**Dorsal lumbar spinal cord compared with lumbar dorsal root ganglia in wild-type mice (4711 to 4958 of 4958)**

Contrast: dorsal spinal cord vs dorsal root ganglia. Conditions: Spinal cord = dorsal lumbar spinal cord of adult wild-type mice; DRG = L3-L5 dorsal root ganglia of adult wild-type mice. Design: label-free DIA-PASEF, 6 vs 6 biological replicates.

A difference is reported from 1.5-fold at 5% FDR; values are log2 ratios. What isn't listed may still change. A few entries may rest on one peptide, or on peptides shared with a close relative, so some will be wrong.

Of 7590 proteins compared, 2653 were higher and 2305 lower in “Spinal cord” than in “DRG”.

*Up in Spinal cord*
- Mtmr2: +0.7, 6/6 agree, q=9e-09
- Pnkd: +0.7, 6/6 agree, q=0.0005
- Ppme1: +0.7, 6/6 agree, q=3e-07
- Prune1: +0.7, 6/6 agree, q=3e-08
- Ppp1r1b: +0.7, 6/6 agree, q=0.0002
- Nckap1: +0.7, 6/6 agree, q=4e-09
- Lmbrd2: +0.7, 6/6 agree, q=2e-05
- Dact3: +0.7, 4/4 agree, q=0.0009
- Acsl3: +0.7, 6/6 agree, q=7e-08
- G6pdx: +0.7, 6/6 agree, q=2e-09
- Pisd: +0.7, 6/6 agree, q=1e-05
- Ssbp1: +0.7, 6/6 agree, q=1e-06
- Agap1: +0.7, 6/6 agree, q=5e-07
- Mfn2: +0.7, 6/6 agree, q=1e-08
- Gnaq: +0.7, 6/6 agree, q=7e-06
- Esd: +0.7, 6/6 agree, q=5e-08
- Naa80: +0.7, 6/6 agree, q=0.04
- Gipc1: +0.7, 6/6 agree, q=5e-08
- Ilrun: +0.7, 4/4 agree, q=0.02
- Slc5a3: +0.7, 6/6 agree, q=2e-06
- Rims3: +0.7, 6/6 agree, q=1e-08
- Mtm1: +0.7, 6/6 agree, q=1e-06
- Bles03: +0.7, 6/6 agree, q=1e-07
- Cars2: +0.7, 6/6 agree, q=2e-08
- Fibp: +0.7, 6/6 agree, q=2e-08
- Lurap1: +0.7, 6/6 agree, q=0.006
- Vac14: +0.7, 6/6 agree, q=2e-08
- Bri3bp: +0.6, 6/6 agree, q=6e-07
- P33monox: +0.6, 6/6 agree, q=0.0003
- Pcbd2: +0.6, 6/6 agree, q=5e-05
- Pitrm1: +0.6, 6/6 agree, q=7e-09
- Acsf3: +0.6, 6/6 agree, q=8e-09
- Magi2: +0.6, 6/6 agree, q=1e-06
- Elob: +0.6, 6/6 agree, q=1e-06
- Mrpl40: +0.6, 6/6 agree, q=9e-06
- Kctd12: +0.6, 6/6 agree, q=2e-07
- Dmxl2: +0.6, 6/6 agree, q=2e-09
- Timm10: +0.6, 6/6 agree, q=0.0003
- Snx3: +0.6, 6/6 agree, q=1e-07
- Mtmr1: +0.6, 6/6 agree, q=6e-07
- Phb2: +0.6, 6/6 agree, q=9e-07
- Actr10: +0.6, 6/6 agree, q=2e-08
- Plpp3: +0.6, 6/6 agree, q=4e-05
- Cdc42: +0.6, 6/6 agree, q=1e-07
- Ywhae: +0.6, 6/6 agree, q=2e-07
- Gna11: +0.6, 6/6 agree, q=5e-07
- Dynll1: +0.6, 6/6 agree, q=0.002
- Cotl1: +0.6, 6/6 agree, q=1e-06
- Dctn5: +0.6, 6/6 agree, q=1e-07
- Mrps2: +0.6, 6/6 agree, q=4e-05
- Relch: +0.6, 6/6 agree, q=3e-07
- Clcn5: +0.6, 6/6 agree, q=1e-05
- Cfap36: +0.6, 6/6 agree, q=2e-07
- Naa30: +0.6, 6/6 agree, q=7e-07
- Rmc1: +0.6, 6/6 agree, q=1e-05
- Tmem223: +0.6, 6/6 agree, q=0.0008
- Ddx24: +0.6, 6/6 agree, q=0.0002
- Usp12/Usp46: +0.6, 6/6 agree, q=0.0002
- Pts: +0.6, 6/6 agree, q=5e-05
- Trim2: +0.6, 6/6 agree, q=8e-07
- Diras1: +0.6, 6/6 agree, q=4e-06
- Hint2: +0.6, 6/6 agree, q=2e-06
- Acadsb: +0.6, 6/6 agree, q=4e-08
- Hspd1: +0.6, 6/6 agree, q=1e-06
- Gnas: +0.6, 6/6 agree, q=2e-06
- Fgfr1op2: +0.6, 6/6 agree, q=7e-06
- Papss2: +0.6, 6/6 agree, q=2e-05
- Paics: +0.6, 6/6 agree, q=3e-07
- Ak2: +0.6, 6/6 agree, q=5e-06
- Fbxo4: +0.6, 6/6 agree, q=5e-05
- Pdhb: +0.6, 6/6 agree, q=6e-09
- Pin4: +0.6, 6/6 agree, q=9e-06
- Ccdc51: +0.6, 6/6 agree, q=2e-07
- Sco2: +0.6, 6/6 agree, q=1e-08
- Trir: +0.6, 6/6 agree, q=0.008
- Gapvd1: +0.6, 6/6 agree, q=4e-09
- Inpp1: +0.6, 6/6 agree, q=3e-08
- Abhd6: +0.6, 6/6 agree, q=4e-08
- Sod1: +0.6, 6/6 agree, q=4e-07
- Retreg2: +0.6, 6/6 agree, q=0.0001
- Cfl1: +0.6, 6/6 agree, q=2e-06
- Tmprss5: +0.6, 6/6 agree, q=4e-05
- Smyd5: +0.6, 6/6 agree, q=1e-05
- Tpk1: +0.6, 6/6 agree, q=0.0008
- Map2k5: +0.6, 6/6 agree, q=0.0002
- Commd3: +0.6, 6/6 agree, q=6e-05
- Pycr3: +0.6, 6/6 agree, q=5e-05
- Apba1/Apba2: +0.6, 6/6 agree, q=0.002
- Fdx2: +0.6, 6/6 agree, q=0.0001
- Stx6: +0.6, 6/6 agree, q=4e-06
- Lrrc49: +0.6, 6/6 agree, q=3e-05
- Flrt2: +0.6, 6/6 agree, q=0.002
- Snx27: +0.6, 6/6 agree, q=7e-08
- Mpp2: +0.6, 6/6 agree, q=3e-08
- Prdx2: +0.6, 6/6 agree, q=4e-08
- Trappc10: +0.6, 6/6 agree, q=3e-07
- Mapre1: +0.6, 6/6 agree, q=3e-06
- Cadm1: +0.6, 6/6 agree, q=7e-06
- Katnb1: +0.6, 6/6 agree, q=5e-07
- Pik3r2: +0.6, 6/6 agree, q=7e-05
- Mark1/Mark2/Mark3/…: +0.6, 6/6 agree, q=2e-06
- Osbpl2: +0.6, 6/6 agree, q=2e-05
- Tmem177: +0.6, 6/6 agree, q=5e-06
- Mgll: +0.6, 6/6 agree, q=1e-07
- Cops7a: +0.6, 6/6 agree, q=1e-07
- Rfesd: +0.6, 6/6 agree, q=0.01
- Kalrn/Trio: +0.6, 6/6 agree, q=0.0009
- Aifm1: +0.6, 6/6 agree, q=6e-08
- Scrn2: +0.6, 6/6 agree, q=7e-06
- Crabp1: +0.6, 6/6 agree, q=5e-06
- Rtn3: +0.6, 6/6 agree, q=8e-07
- Fip1l1: +0.6, 6/6 agree, q=1e-05
- Ap3s2: +0.6, 6/6 agree, q=2e-05
- Aida: +0.6, 6/6 agree, q=4e-07
- Adar: +0.6, 6/6 agree, q=1e-06
- Ipo9: +0.6, 6/6 agree, q=4e-06
- Nit1: +0.6, 6/6 agree, q=5e-06
- Spon1: +0.6, 6/6 agree, q=4e-05
- Tbca: +0.6, 6/6 agree, q=0.0003
- Khk: +0.6, 6/6 agree, q=0.0001
- Paox: +0.6, 6/6 agree, q=1e-05
- Ttc8: +0.6, 6/6 agree, q=0.005
- Aldh7a1: +0.6, 6/6 agree, q=6e-08
- Rps6kb1: +0.6, 6/6 agree, q=0.001
- Impdh2: +0.6, 6/6 agree, q=7e-08
- Zfpl1: +0.6, 6/6 agree, q=9e-07
- Znf771: +0.6, 5/5 agree, q=0.01
- Mcts1: +0.6, 6/6 agree, q=6e-08
- Lonp1: +0.6, 6/6 agree, q=3e-07
- Bckdk: +0.6, 6/6 agree, q=8e-06
- Sar1b: +0.6, 6/6 agree, q=3e-05
- Vps33b: +0.6, 6/6 agree, q=1e-08
- Trappc13: +0.6, 6/6 agree, q=1e-05
- Arap2: +0.6, 6/6 agree, q=3e-05
- Prdx1: +0.6, 6/6 agree, q=8e-05
- Ufc1: +0.6, 6/6 agree, q=5e-07
- Dnm2/Dnm3: +0.6, 6/6 agree, q=1e-06
- Smap1: +0.6, 6/6 agree, q=5e-06
- Ppp2r2a: +0.6, 6/6 agree, q=9e-07
- Ube2o: +0.6, 6/6 agree, q=3e-09
- Mark3: +0.6, 6/6 agree, q=1e-06
- Fbxo21: +0.6, 6/6 agree, q=0.003
- Stk38l: +0.6, 6/6 agree, q=6e-06
- Tubgcp2: +0.6, 6/6 agree, q=5e-08
- Ampd3: +0.6, 6/6 agree, q=3e-07
- Brsk2: +0.6, 6/6 agree, q=2e-07
- Mvb12b: +0.6, 6/6 agree, q=0.0003
- Actr1a/Actr1b: +0.6, 6/6 agree, q=2e-06
- Sdhaf1: +0.6, 4/4 agree, q=0.002
- Mon1a: +0.6, 6/6 agree, q=8e-05

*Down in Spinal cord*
- Man2b1: -0.6, 6/6 agree, q=9e-06
- Acaa2: -0.6, 6/6 agree, q=9e-09
- Wbp11: -0.6, 6/6 agree, q=5e-07
- Eif2ak2: -0.6, 6/6 agree, q=2e-06
- Man2c1: -0.6, 6/6 agree, q=1e-08
- Dhrs1: -0.6, 6/6 agree, q=4e-08
- Sympk: -0.6, 6/6 agree, q=7e-06
- Ifitm2: -0.6, 4/4 agree, q=0.009
- Sae1: -0.6, 6/6 agree, q=1e-07
- Reps2: -0.6, 6/6 agree, q=6e-06
- Agpat1: -0.6, 6/6 agree, q=4e-08
- Pym1: -0.6, 6/6 agree, q=1e-06
- Srp9: -0.6, 6/6 agree, q=5e-05
- Ecpas: -0.6, 6/6 agree, q=4e-08
- Abcf3: -0.6, 6/6 agree, q=2e-07
- Smarcd1: -0.6, 6/6 agree, q=2e-08
- Hectd3: -0.6, 6/6 agree, q=6e-09
- Phf2: -0.6, 6/6 agree, q=4e-05
- Tfip11: -0.6, 6/6 agree, q=2e-06
- Cds2: -0.6, 6/6 agree, q=2e-06
- Ctdp1: -0.6, 6/6 agree, q=1e-05
- Hexb: -0.6, 6/6 agree, q=8e-09
- Klf13: -0.6, 6/6 agree, q=0.0002
- Pde4dip: -0.6, 6/6 agree, q=6e-05
- Tcea1: -0.6, 6/6 agree, q=2e-07
- Arvcf: -0.6, 6/6 agree, q=7e-08
- Mospd2: -0.6, 6/6 agree, q=3e-07
- Ocrl: -0.6, 6/6 agree, q=3e-07
- Fkbp1b: -0.6, 5/5 agree, q=2e-06
- Kcnip2: -0.6, 5/6 agree, q=0.005
- Gla: -0.6, 6/6 agree, q=2e-06
- Sin3b: -0.6, 6/6 agree, q=0.006
- Rbbp4/Rbbp7: -0.6, 6/6 agree, q=5e-08
- Cep170b: -0.6, 6/6 agree, q=1e-07
- Ndrg1: -0.6, 6/6 agree, q=2e-06
- St13: -0.6, 6/6 agree, q=5e-06
- Slc41a3: -0.6, 5/5 agree, q=0.0005
- Snrnp40: -0.6, 6/6 agree, q=3e-07
- Trim46: -0.6, 6/6 agree, q=3e-09
- Gramd1a/Gramd1b: -0.6, 6/6 agree, q=0.002
- Znf512: -0.6, 6/6 agree, q=8e-07
- Tp53bp1: -0.6, 6/6 agree, q=1e-07
- Ilf3: -0.6, 6/6 agree, q=9e-09
- Cars1: -0.6, 6/6 agree, q=4e-09
- Mrps35: -0.6, 6/6 agree, q=5e-06
- Cnn2: -0.6, 6/6 agree, q=8e-05
- Ankrd13d: -0.6, 6/6 agree, q=3e-07
- Cep97: -0.6, 6/6 agree, q=2e-05
- Vti1b: -0.6, 6/6 agree, q=4e-07
- Arfgef1/Arfgef2: -0.6, 6/6 agree, q=9e-06
- Tmem255a: -0.6, 6/6 agree, q=0.004
- Phf14: -0.6, 6/6 agree, q=4e-05
- Tcerg1: -0.6, 6/6 agree, q=9e-07
- Mrps18b: -0.6, 6/6 agree, q=0.0002
- Nfat5: -0.6, 6/6 agree, q=4e-06
- Pomk: -0.6, 6/6 agree, q=0.0001
- Ankle2: -0.6, 6/6 agree, q=1e-06
- Sspn: -0.6, 6/6 agree, q=6e-06
- Tmem260: -0.6, 6/6 agree, q=9e-05
- Pltp: -0.6, 6/6 agree, q=3e-06
- Wdr26: -0.6, 6/6 agree, q=5e-07
- Gtf2b: -0.6, 6/6 agree, q=5e-07
- Ppp1r10: -0.6, 6/6 agree, q=3e-05
- Arhgap12: -0.6, 6/6 agree, q=9e-07
- Clptm1l: -0.6, 6/6 agree, q=6e-06
- Nsun6: -0.6, 6/6 agree, q=4e-06
- Anapc4: -0.6, 6/6 agree, q=4e-06
- Nipa1: -0.6, 6/6 agree, q=0.001
- Psmd6: -0.6, 6/6 agree, q=3e-07
- Gtpbp4: -0.6, 6/6 agree, q=2e-07
- Akap1: -0.6, 6/6 agree, q=0.003
- Trim33: -0.6, 6/6 agree, q=1e-05
- Mecp2: -0.6, 6/6 agree, q=7e-06
- Cyp51a1: -0.6, 6/6 agree, q=6e-06
- Nifk: -0.6, 6/6 agree, q=5e-05
- Dcun1d5: -0.6, 6/6 agree, q=0.0002
- Bcas2: -0.6, 6/6 agree, q=8e-06
- Hnrnpll: -0.6, 6/6 agree, q=1e-08
- Rnf121: -0.6, 6/6 agree, q=0.02
- Rae1: -0.6, 6/6 agree, q=4e-06
- Ube2e1: -0.6, 6/6 agree, q=0.002
- Sec22a: -0.6, 6/6 agree, q=2e-05
- Ano10: -0.6, 6/6 agree, q=3e-06
- Prkca: -0.6, 6/6 agree, q=8e-07
- Cpne2: -0.6, 6/6 agree, q=5e-07
- Lmf1: -0.6, 6/6 agree, q=2e-06
- Eml3: -0.6, 6/6 agree, q=1e-06
- Gpam: -0.6, 6/6 agree, q=6e-05
- Polr2e: -0.6, 6/6 agree, q=5e-05
- Mllt11: -0.6, 5/5 agree, q=0.03
- Rpa2: -0.6, 6/6 agree, q=2e-05
- Kank4: -0.6, 6/6 agree, q=1e-07
- Ddx18: -0.6, 6/6 agree, q=0.0004
- Pcm1: -0.6, 6/6 agree, q=8e-08
- Akt2: -0.6, 6/6 agree, q=0.0008
- Abcc4: -0.6, 6/6 agree, q=0.0004
- Med25: -0.6, 5/5 agree, q=0.0004
- Tra2a: -0.6, 6/6 agree, q=0.0007